# Arabidopsis thaliana PNSL3 – Photosynthetic NDH subunit of lumenal location 3, chloroplastic [Q9SGH4]

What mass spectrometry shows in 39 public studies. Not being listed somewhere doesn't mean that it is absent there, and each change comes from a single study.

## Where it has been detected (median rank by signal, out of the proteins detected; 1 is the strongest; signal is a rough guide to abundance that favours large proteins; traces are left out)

• whole plant; no. 800 of 4600 (3 studies, 340 to 1900)
• rosette; no. 830 of 3800 (3 studies, 730 to 930)
• leaf; no. 930 of 2800 (10 studies, middle half 800 to 980)
• seedling; no. 1200 of 4300 (11 studies, middle half 1000 to 1600)
• shoot; no. 1300 of 4400 (5 studies, 680 to 1500)
• seedling (Arabidopsis thaliana with Actinacidiphila cocklensis); no. 1600 of 2400 (1 study)

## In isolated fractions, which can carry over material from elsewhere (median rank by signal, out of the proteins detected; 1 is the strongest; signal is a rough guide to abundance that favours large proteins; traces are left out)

• shoot, thylakoids; no. 130 of 2600 (1 study)
• leaf, thylakoid membranes; no. 170 of 1100 (3 studies, 160 to 260)
• chloroplasts; no. 370 of 3700 (1 study)

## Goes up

• whole seedlings of Arabidopsis thaliana Col-0 grown 3 days in the dark; 24 h white light vs 0 h (etiolated): 2.6-fold (n=3)
• whole seedlings of Arabidopsis thaliana Col-0 grown 3 days in the dark; 48 h white light vs 0 h (etiolated): 5-fold (n=3)
• whole seedlings of Arabidopsis thaliana Col-0 grown 3 days in the dark; 72 h white light vs 0 h (etiolated): 8.3-fold (n=3)
• whole seedlings of Arabidopsis thaliana Col-0 grown 3 days in the dark; 96 h white light vs 0 h (etiolated): 8.8-fold (n=3)

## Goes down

• rosette leaves of hydroponically grown Arabidopsis thaliana Col-0 plants; iron deficiency vs control: 2.3-fold (n=4)
• rosette leaves of hydroponically grown Arabidopsis thaliana Col-0 plants; simultaneous copper and iron deficiency vs control: 2.6-fold (n=4)
• leaves of 28-day-old Arabidopsis thaliana plants; pNHP1 line vs wild type: 2-fold (n=3)
• leaves of 28-day-old Arabidopsis thaliana plants; pNHP2 line vs wild type: 2-fold (n=3)
• seedlings of Arabidopsis thaliana Col-0; gun1-101 clpc1 double mutant (20 days) vs wild type (11 days): 7.3-fold (n=3)
• seedlings of Arabidopsis thaliana Col-0; 150 mM NaCl for 2 days vs untreated, in Col-0: 2.7-fold (n=3)
• 6-day-old Arabidopsis thaliana Col-0 seedlings; lincomycin vs untreated, in Col-0: quantified only in Col-0 control (n=3)
• 6-day-old Arabidopsis thaliana gun1-102 mutant seedlings; lincomycin vs untreated, in gun1-102 mutant: quantified only in gun1 control (n=3)
• whole Arabidopsis thaliana plants; var1-1 mutant vs wild type, under cold stress at 12 °C: quantified only in WT cold (n=3)
• shoots of 14-day-old Arabidopsis thaliana seedlings grown on MS Gelzan plates; proUBQ10::sfGFP-MfnG (OMY-producing) vs wild type: 2.8-fold (n=3)

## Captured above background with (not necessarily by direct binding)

• shoots of 3-week-old Arabidopsis thaliana seedlings; 5PCP-InsP5 bead pull-down vs control beads: quantified only in InsP7 analog beads (n=2)